Title: Saccharomyces cerevisiae SEF1, Putative transcription factor SEF1 [P34228]

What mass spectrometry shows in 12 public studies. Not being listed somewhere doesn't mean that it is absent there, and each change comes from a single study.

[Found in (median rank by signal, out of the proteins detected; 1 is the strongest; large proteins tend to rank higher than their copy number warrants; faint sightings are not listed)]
cultured cells | no. 2500 of 3900 (6 studies, 2100 to 3000)

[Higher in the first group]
tunicamycin (4 h) vs untreated — wild-type Saccharomyces cerevisiae cells grown in SCD medium — quantified only in WT tunicamycin 4 h (n=4)
tunicamycin (4 h) vs untreated, in rpn4 deletion cells — wild-type Saccharomyces cerevisiae cells grown in SCD medium — 1.7× (n=4)
ethanol vs glucose as carbon source, wild type — Saccharomyces cerevisiae cells — quantified only in WT ethanol (n=4)
oleate vs glucose as carbon source — whole cells of Saccharomyces cerevisiae strain BY4741 — 1.9× (n=4)

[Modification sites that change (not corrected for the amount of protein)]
S1032 phosphorylation (P34228): nitrogen starvation vs exponential growth, wild type — Saccharomyces cerevisiae wild-type cells grown in synthetic dextrose complete medium — 3× higher (n=6)
S1035 phosphorylation (P34228): nitrogen starvation vs exponential growth, wild type — Saccharomyces cerevisiae wild-type cells grown in synthetic dextrose complete medium — 1.9× higher (n=6)
S280 phosphorylation (P34228): nitrogen starvation vs exponential growth, wild type — Saccharomyces cerevisiae wild-type cells grown in synthetic dextrose complete medium — 1.6× lower (n=6)
S8 phosphorylation (P34228): 8 days of starvation vs exponential growth, both untreated — Saccharomyces cerevisiae cells grown in SD medium — 9.5× higher (n=3)
T1110 phosphorylation (P34228): nitrogen starvation vs exponential growth, wild type — Saccharomyces cerevisiae wild-type cells grown in synthetic dextrose complete medium — 1.5× lower (n=6)
T267 phosphorylation (P34228): rapamycin for 1 h vs untreated, in npr1 deletion cells — Saccharomyces cerevisiae cells grown in synthetic dextrose complete medium — 1.7× higher (n=3)
T846 phosphorylation (P34228): 8 days of starvation vs exponential growth, both untreated — Saccharomyces cerevisiae cells grown in SD medium — 11× higher (n=3)